== NP_999111.1 – four and a half LIM domains protein 3 in Sus scrofa ==

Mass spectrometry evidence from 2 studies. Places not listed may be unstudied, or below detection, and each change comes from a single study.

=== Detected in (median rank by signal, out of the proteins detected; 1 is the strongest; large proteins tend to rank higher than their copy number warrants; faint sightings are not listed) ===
skeletal muscle	rank 560 of 1400 (1 study)
skeletal muscle (thigh)	rank 650 of 1700 (1 study)
skeletal muscle (upper arm)	rank 640 of 1600 (1 study)